# LDBPK_353730, Ribulose-phosphate 3-epimerase, putative, Leishmania donovani

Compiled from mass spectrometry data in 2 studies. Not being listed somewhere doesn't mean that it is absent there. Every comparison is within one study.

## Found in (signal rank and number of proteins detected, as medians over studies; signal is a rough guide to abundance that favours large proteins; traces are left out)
cultured cells: rank 890 of 5800 (2 studies, 820 to 960)

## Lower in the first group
Leishmania donovani ornithine decarboxylase deletion (del-odc) promastigotes; 24 h putrescine starvation vs putrescine-supplemented 0 h: 1.6x (n=3)
Leishmania donovani ornithine decarboxylase deletion (del-odc) promastigotes; 48 h putrescine starvation vs putrescine-supplemented 0 h: 2.7x (n=3)
Leishmania donovani spermidine synthase deletion (del-spdsyn) promastigotes; 48 h spermidine starvation vs spermidine-supplemented 0 h: 1.5x (n=3)